**PP_4261 Cation-transporting P-type ATPase, Pseudomonas putida**

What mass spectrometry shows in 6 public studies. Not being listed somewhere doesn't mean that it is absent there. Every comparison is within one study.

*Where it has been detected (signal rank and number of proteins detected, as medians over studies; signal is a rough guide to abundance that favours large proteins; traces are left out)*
* cultured cells; #1100 of 1800 (3 studies, 920 to 1900)

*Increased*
* Pseudomonas putida KT2440 engineered strain 2595 | 48 h vs 8 h in deepwell plates | 3.9-fold (n=3)
* Pseudomonas putida KT2440 CRISPRi strains engineered for isoprenol production | CRISPRi PP_0813+PP_0814+PP_0815 vs control strain | 3.7-fold (n=3)

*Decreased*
* Pseudomonas putida KT2440 strain HGL0500 cultured in M9 glucose medium | isoprenol vs no isoprenol | quantified only in 0500 no isoprenol (n=3)
* Pseudomonas putida KT2440 strain HGL0640 cultured in M9 glucose medium | isoprenol vs no isoprenol | 3.8-fold (n=3)